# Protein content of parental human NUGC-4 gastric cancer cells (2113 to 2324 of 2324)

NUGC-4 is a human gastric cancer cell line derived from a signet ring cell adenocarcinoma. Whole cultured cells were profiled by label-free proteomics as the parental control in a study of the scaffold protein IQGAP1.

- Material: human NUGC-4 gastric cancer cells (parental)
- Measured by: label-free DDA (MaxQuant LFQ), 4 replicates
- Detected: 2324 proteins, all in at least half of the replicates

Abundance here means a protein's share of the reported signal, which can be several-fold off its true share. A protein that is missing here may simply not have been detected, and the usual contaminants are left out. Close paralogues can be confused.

Rank	Gene	Accession	Name	Share (ppm)	Found in
2113	PFKL	P17858	ATP-dependent 6-phosphofructokinase, liver type	18	2/4
2114	RAP1A	P62834	Ras-related protein Rap-1A	18	2/4
2115	RSU1	Q15404	Ras suppressor protein 1	18	2/4
2116	ACE	P12821	Angiotensin-converting enzyme	18	2/4
2117	GET3	O43681	ATPase GET3	18	2/4
2118	VPS4A	Q9UN37	Vacuolar protein sorting-associated protein 4A	18	2/4
2119	TMEM38B	Q9NVV0	Trimeric intracellular cation channel type B	17	2/4
2120	ERAP2	Q6P179	Endoplasmic reticulum aminopeptidase 2	17	3/4
2121	C11orf54	Q9H0W9	Ester hydrolase C11orf54	17	3/4
2122	GJA1	P17302	Gap junction alpha-1 protein	17	2/4
2123	PBK	Q96KB5	Lymphokine-activated killer T-cell-originated protein kinase	17	3/4
2124	RAVER1	Q8IY67	Ribonucleoprotein PTB-binding 1	17	2/4
2125	VPS26C	O14972	Vacuolar protein sorting-associated protein 26C	17	3/4
2126	TMEM135	Q86UB9	Transmembrane protein 135	17	2/4
2127	TIMM17A	Q99595	Mitochondrial import inner membrane translocase subunit Tim17-A	17	3/4
2128	DYNC1LI2	O43237	Cytoplasmic dynein 1 light intermediate chain 2	17	3/4
2129	PRKACA	P17612	cAMP-dependent protein kinase catalytic subunit alpha	17	3/4
2130	VPS28	Q9UK41	Vacuolar protein sorting-associated protein 28 homolog	17	2/4
2131	PPME1	Q9Y570	Protein phosphatase methylesterase 1	17	2/4
2132	NLRX1	Q86UT6	NLR family member X1	17	4/4
2133	RIC8A	Q9NPQ8	Chaperone Ric-8A	17	2/4
2134	HIBCH	Q6NVY1	3-hydroxyisobutyryl-CoA hydrolase, mitochondrial	16	3/4
2135	UQCC2	Q9BRT2	Ubiquinol-cytochrome c reductase complex assembly factor 2	16	2/4
2136	PLOD1	Q02809	Procollagen-lysine,2-oxoglutarate 5-dioxygenase 1	16	2/4
2137	BUD31	P41223	Protein BUD31 homolog	16	3/4
2138	PTPN12	Q05209	Tyrosine-protein phosphatase non-receptor type 12	16	2/4
2139	ABHD17C	Q6PCB6	Alpha/beta hydrolase domain-containing protein 17C	16	4/4
2140	PXN	P49023	Paxillin	16	2/4
2141	MTARC1	Q5VT66	Mitochondrial amidoxime-reducing component 1	16	2/4
2142	NDRG1	Q92597	Protein NDRG1	16	2/4
2143	FBH1	Q8NFZ0	F-box DNA helicase 1	16	2/4
2144	SLC35A2	P78381	UDP-galactose translocator	16	2/4
2145	CLCN3	P51790	H(+)/Cl(-) exchange transporter 3	16	3/4
2146	SEC24B	O95487	Protein transport protein Sec24B	16	4/4
2147	TMED1	Q13445	Transmembrane emp24 domain-containing protein 1	16	2/4
2148	ABLIM1	O14639	Actin-binding LIM protein 1	16	2/4
2149	SLC7A1	P30825	High affinity cationic amino acid transporter 1	15	2/4
2150	ARHGAP17	Q68EM7	Rho GTPase-activating protein 17	15	2/4
2151	TFCP2	Q12800	Alpha-globin transcription factor CP2	15	2/4
2152	ANP32A	P39687	Acidic leucine-rich nuclear phosphoprotein 32 family member A	15	2/4
2153	PRKAG1	P54619	5'-AMP-activated protein kinase subunit gamma-1	15	2/4
2154	FAM20B	O75063	Glycosaminoglycan xylosylkinase	15	3/4
2155	MRS2	Q9HD23	Magnesium transporter MRS2 homolog, mitochondrial	15	2/4
2156	NADK2	Q4G0N4	NAD kinase 2, mitochondrial	15	3/4
2157	CYRIB	Q9NUQ9	CYFIP-related Rac1 interactor B	15	2/4
2158	EXOC1	Q9NV70	Exocyst complex component 1	15	2/4
2159	MTHFD2	P13995	Bifunctional methylenetetrahydrofolate dehydrogenase/cyclohydrolase, mitochondrial	15	2/4
2160	AIFM2	Q9BRQ8	Ferroptosis suppressor protein 1	15	2/4
2161	TXNRD2	Q9NNW7	Thioredoxin reductase 2, mitochondrial	15	2/4
2162	PLPP2	O43688	Phospholipid phosphatase 2	15	2/4
2163	TMOD3	Q9NYL9	Tropomodulin-3	15	2/4
2164	H1-0	P07305	Histone H1.0	14	2/4
2165	SFXN2	Q96NB2	Sideroflexin-2	14	2/4
2166	TIPRL	O75663	TIP41-like protein	14	2/4
2167	BPHL	Q86WA6	Serine hydrolase BPHL	14	2/4
2168	ST14	Q9Y5Y6	Suppressor of tumorigenicity 14 protein	14	2/4
2169	NT5E	P21589	5'-nucleotidase	14	2/4
2170	ARSL	P51690	Arylsulfatase L	14	2/4
2171	TAPBPL	Q9BX59	Tapasin-related protein	14	2/4
2172	EXOC7	Q9UPT5	Exocyst complex component 7	14	2/4
2173	CARM1	Q86X55	Histone-arginine methyltransferase CARM1	14	2/4
2174	SLC44A1	Q8WWI5	Choline transporter-like protein 1	14	2/4
2175	NAA10	P41227	N-alpha-acetyltransferase 10	14	2/4
2176	POLR2H	P52434	DNA-directed RNA polymerases I, II, and III subunit RPABC3	14	2/4
2177	NFKB1	P19838	Nuclear factor NF-kappa-B p105 subunit	14	2/4
2178	TSN	Q15631	Translin	14	2/4
2179	DNM1	Q05193	Dynamin-1	14	3/4
2180	PTRH1	Q86Y79	Peptidyl-tRNA hydrolase	14	2/4
2181	ERN1	O75460	Serine/threonine-protein kinase/endoribonuclease IRE1	14	2/4
2182	ISOC1	Q96CN7	Isochorismatase domain-containing protein 1	14	2/4
2183	GCDH	Q92947	Glutaryl-CoA dehydrogenase, mitochondrial	14	2/4
2184	ALDH7A1	P49419	Alpha-aminoadipic semialdehyde dehydrogenase	13	2/4
2185	DDX42	Q86XP3	ATP-dependent RNA helicase DDX42	13	2/4
2186	GCLM	P48507	Glutamate--cysteine ligase regulatory subunit	13	2/4
2187	ANLN	Q9NQW6	Anillin	13	2/4
2188	CHD4	Q14839	Chromodomain-helicase-DNA-binding protein 4	13	2/4
2189	HSDL1	Q3SXM5	Inactive hydroxysteroid dehydrogenase-like protein 1	13	3/4
2190	NUP62	P37198	Nuclear pore glycoprotein p62	13	2/4
2191	PPP1CC	P36873	Serine/threonine-protein phosphatase PP1-gamma catalytic subunit	13	2/4
2192	EDC3	Q96F86	Enhancer of mRNA-decapping protein 3	13	2/4
2193	RABL6	Q3YEC7	Rab-like protein 6	13	3/4
2194	FERMT2	Q96AC1	Fermitin family homolog 2	13	2/4
2195	NCAPG	Q9BPX3	Condensin complex subunit 3	13	2/4
2196	VPS26B	Q4G0F5	Vacuolar protein sorting-associated protein 26B	13	2/4
2197	GRB2	P62993	Growth factor receptor-bound protein 2	13	2/4
2198	CHMP5	Q9NZZ3	Charged multivesicular body protein 5	13	2/4
2199	SDR39U1	Q9NRG7	Epimerase family protein SDR39U1	13	4/4
2200	NUBP2	Q9Y5Y2	Cytosolic Fe-S cluster assembly factor NUBP2	13	2/4
2201	MTFR1	Q15390	Mitochondrial fission regulator 1	13	2/4
2202	CEP170	Q5SW79	Centrosomal protein of 170 kDa	13	2/4
2203	COX18	Q8N8Q8	Cytochrome c oxidase assembly protein COX18, mitochondrial	13	2/4
2204	PYM1	Q9BRP8	Partner of Y14 and mago	13	2/4
2205	TMEM161A	Q9NX61	Transmembrane protein 161A	13	2/4
2206	ESRP1	Q6NXG1	Epithelial splicing regulatory protein 1	12	2/4
2207	TMEM38A	Q9H6F2	Trimeric intracellular cation channel type A	12	2/4
2208	RBM8A	Q9Y5S9	RNA-binding protein 8A	12	2/4
2209	SPG7	Q9UQ90	Mitochondrial inner membrane m-AAA protease component paraplegin	12	2/4
2210	SIDT2	Q8NBJ9	SID1 transmembrane family member 2	12	4/4
2211	LAMB3	Q13751	Laminin subunit beta-3	12	2/4
2212	SF3A1	Q15459	Splicing factor 3A subunit 1	12	2/4
2213	SLC35B1	P78383	Solute carrier family 35 member B1	12	3/4
2214	ABCB8	Q9NUT2	Mitochondrial potassium channel ATP-binding subunit	12	2/4
2215	MICALL2	Q8IY33	MICAL-like protein 2	12	2/4
2216	TBK1	Q9UHD2	Serine/threonine-protein kinase TBK1	12	2/4
2217	HDHD3	Q9BSH5	Haloacid dehalogenase-like hydrolase domain-containing protein 3	12	2/4
2218	RCE1	Q9Y256	CAAX prenyl protease 2	12	2/4
2219	LYRM7	Q5U5X0	Complex III assembly factor LYRM7	12	2/4
2220	CASK	O14936	Peripheral plasma membrane protein CASK	12	2/4
2221	SET/SETSIP	Q01105	Protein SET	12	2/4
2222	PSMB3	P49720	Proteasome subunit beta type-3	12	2/4
2223	MCAT	Q8IVS2	Malonyl-CoA-acyl carrier protein transacylase, mitochondrial	12	2/4
2224	DCTN2	Q13561	Dynactin subunit 2	11	2/4
2225	PAK4	O96013	Serine/threonine-protein kinase PAK 4	11	2/4
2226	WFS1	O76024	Wolframin	11	2/4
2227	FA2H	Q7L5A8	Fatty acid 2-hydroxylase	11	2/4
2228	ALG12	Q9BV10	Dol-P-Man:Man(7)GlcNAc(2)-PP-Dol alpha-1,6-mannosyltransferase	11	3/4
2229	ST7	Q9NRC1	Suppressor of tumorigenicity 7 protein	11	2/4
2230	SEC24A	O95486	Protein transport protein Sec24A	11	2/4
2231	SQLE	Q14534	Squalene monooxygenase	11	2/4
2232	NDUFAF3	Q9BU61	NADH dehydrogenase [ubiquinone] 1 alpha subcomplex assembly factor 3	11	2/4
2233	TPD52	P55327	Tumor protein D52	11	2/4
2234	EHD4	Q9H223	EH domain-containing protein 4	11	2/4
2235	UBTF	P17480	Nucleolar transcription factor 1	11	2/4
2236	SELENOF	O60613	Selenoprotein F	11	2/4
2237	SRRM1	Q8IYB3	Serine/arginine repetitive matrix protein 1	11	2/4
2238	SF3A3	Q12874	Splicing factor 3A subunit 3	11	2/4
2239	SUMO1/SUMO1P1	P63165	Small ubiquitin-related modifier 1	11	2/4
2240	ACO1	P21399	Cytoplasmic aconitate hydratase	11	2/4
2241	ANP32B	Q92688	Acidic leucine-rich nuclear phosphoprotein 32 family member B	11	2/4
2242	FUT4	P22083	Alpha-(1,3)-fucosyltransferase 4	11	2/4
2243	LONP2	Q86WA8	Lon protease homolog 2, peroxisomal	10	2/4
2244	ACOT1/ACOT2	Q86TX2	Acyl-coenzyme A thioesterase 1	10	2/4
2245	VPS51	Q9UID3	Vacuolar protein sorting-associated protein 51 homolog	10	2/4
2246	RPIA	P49247	Ribose-5-phosphate isomerase	10	2/4
2247	FERMT3	Q86UX7	Fermitin family homolog 3	10	2/4
2248	POGLUT1	Q8NBL1	Protein O-glucosyltransferase 1	10	2/4
2249	SRI	P30626	Sorcin	10	2/4
2250	ITCH	Q96J02	E3 ubiquitin-protein ligase Itchy homolog	10	2/4
2251	DBN1	Q16643	Drebrin	9.9	2/4
2252	AKR1C2	P52895	Aldo-keto reductase family 1 member C2	9.9	2/4
2253	DRC3	Q9H069	Dynein regulatory complex subunit 3	9.8	2/4
2254	DUSP23	Q9BVJ7	Dual specificity protein phosphatase 23	9.7	3/4
2255	STX18	Q9P2W9	Syntaxin-18	9.7	2/4
2256	CPSF6	Q16630	Cleavage and polyadenylation specificity factor subunit 6	9.7	2/4
2257	ECE1	P42892	Endothelin-converting enzyme 1	9.6	3/4
2258	CCDC127	Q96BQ5	Coiled-coil domain-containing protein 127	9.6	2/4
2259	MCEE	Q96PE7	Methylmalonyl-CoA epimerase, mitochondrial	9.6	2/4
2260	GORASP2	Q9H8Y8	Golgi reassembly-stacking protein 2	9.6	2/4
2261	SPATA20	Q8TB22	Spermatogenesis-associated protein 20	9.6	2/4
2262	UBE2S	Q16763	Ubiquitin-conjugating enzyme E2 S	9.5	2/4
2263	CNOT9	Q92600	CCR4-NOT transcription complex subunit 9	9.5	2/4
2264	NKIRAS2	Q9NYR9	NF-kappa-B inhibitor-interacting Ras-like protein 2	9.5	2/4
2265	KLC1	Q07866	Kinesin light chain 1	9.5	2/4
2266	AP1S1	P61966	AP-1 complex subunit sigma-1A	9.5	2/4
2267	LRRC1	Q9BTT6	Leucine-rich repeat-containing protein 1	9.4	2/4
2268	VANGL1	Q8TAA9	Vang-like protein 1	9.4	2/4
2269	PIK3C2A	O00443	Phosphatidylinositol 4-phosphate 3-kinase C2 domain-containing subunit alpha	9.4	3/4
2270	C11orf98	E9PRG8	Uncharacterized protein C11orf98	9.3	2/4
2271	SSB	P05455	Lupus La protein	9.3	2/4
2272	DPP7	Q9UHL4	Dipeptidyl peptidase 2	9.2	3/4
2273	PPL	O60437	Periplakin	9	2/4
2274	GPX8	Q8TED1	Probable glutathione peroxidase 8	9	2/4
2275	TKFC	Q3LXA3	Triokinase/FMN cyclase	8.9	2/4
2276	NEK9	Q8TD19	Serine/threonine-protein kinase Nek9	8.9	2/4
2277	GLT8D1	Q68CQ7	Glycosyltransferase 8 domain-containing protein 1	8.8	2/4
2278	PSPC1	Q8WXF1	Paraspeckle component 1	8.8	2/4
2279	TMEM147	Q9BVK8	BOS complex subunit TMEM147	8.8	2/4
2280	EPB41L1	Q9H4G0	Band 4.1-like protein 1	8.7	2/4
2281	EXOC4	Q96A65	Exocyst complex component 4	8.7	2/4
2282	RTL1	A6NKG5	Retrotransposon-like protein 1	8.7	2/4
2283	FARP1	Q9Y4F1	FERM, ARHGEF and pleckstrin domain-containing protein 1	8.6	2/4
2284	ELOB	Q15370	Elongin-B	8.5	2/4
2285	LRRC8A	Q8IWT6	Volume-regulated anion channel subunit LRRC8A	8.5	2/4
2286	GSN	P06396	Gelsolin	8.5	2/4
2287	CAB39	Q9Y376	Calcium-binding protein 39	8.5	2/4
2288	SIL1	Q9H173	Nucleotide exchange factor SIL1	8.2	2/4
2289	ATP6V1D	Q9Y5K8	V-type proton ATPase subunit D	8.2	2/4
2290	ZC3H15	Q8WU90	Zinc finger CCCH domain-containing protein 15	8.1	2/4
2291	WASH3P/WASH2P/WASH6P/…	C4AMC7	Putative WAS protein family homolog 3	8	2/4
2292	NOLC1	Q14978	Nucleolar and coiled-body phosphoprotein 1	8	2/4
2293	RECQL	P46063	ATP-dependent DNA helicase Q1	7.9	2/4
2294	DNAJB14	Q8TBM8	DnaJ homolog subfamily B member 14	7.6	2/4
2295	TXLNA	P40222	Alpha-taxilin	7.3	2/4
2296	ISG15	P05161	Ubiquitin-like protein ISG15	7.2	2/4
2297	ASNS	P08243	Asparagine synthetase [glutamine-hydrolyzing]	7.1	2/4
2298	PATJ	Q8NI35	InaD-like protein	7.1	2/4
2299	ACAD11	Q709F0	Acyl-CoA dehydrogenase family member 11	7	2/4
2300	TRNT1	Q96Q11	CCA tRNA nucleotidyltransferase 1, mitochondrial	7	2/4
2301	FAT1	Q14517	Protocadherin Fat 1	6.9	2/4
2302	ARAF/RAF1	P10398	Serine/threonine-protein kinase A-Raf	6.8	2/4
2303	COPS3	Q9UNS2	COP9 signalosome complex subunit 3	6.7	2/4
2304	HAX1	O00165	HCLS1-associated protein X-1	6.5	2/4
2305	ITPR2	Q14571	Inositol 1,4,5-trisphosphate-gated calcium channel ITPR2	6.3	2/4
2306	RHBDF1	Q96CC6	Inactive rhomboid protein 1	6.2	2/4
2307	MSH2	P43246	DNA mismatch repair protein Msh2	6.2	2/4
2308	SLC12A9	Q9BXP2	Solute carrier family 12 member 9	6	2/4
2309	EIF4E2	O60573	Eukaryotic translation initiation factor 4E type 2	5.9	2/4
2310	ARFRP1	Q13795	ADP-ribosylation factor-related protein 1	5.9	2/4
2311	STK26	Q9P289	Serine/threonine-protein kinase 26	5.8	2/4
2312	VILL	O15195	Villin-like protein	5.7	2/4
2313	COG2	Q14746	Conserved oligomeric Golgi complex subunit 2	5.7	2/4
2314	CPNE1	Q99829	Copine-1	5.6	2/4
2315	DIPK2A	Q8NDZ4	Divergent protein kinase domain 2A	5.5	2/4
2316	RABGAP1	Q9Y3P9	Rab GTPase-activating protein 1	5.5	2/4
2317	VWA8	A3KMH1	von Willebrand factor A domain-containing protein 8	5.4	2/4
2318	PTPRH	Q9HD43	Receptor-type tyrosine-protein phosphatase H	5.3	2/4
2319	POLD3	Q15054	DNA polymerase delta subunit 3	5.1	2/4
2320	PRORP	O15091	Mitochondrial ribonuclease P catalytic subunit	4.7	2/4
2321	PLEKHA6	Q9Y2H5	Pleckstrin homology domain-containing family A member 6	4.6	2/4
2322	GXYLT1	Q4G148	Glucoside xylosyltransferase 1	4.6	2/4
2323	KIF14	Q15058	Kinesin-like protein KIF14	4.4	3/4
2324	MAP4K3	Q8IVH8	Mitogen-activated protein kinase kinase kinase kinase 3	4	2/4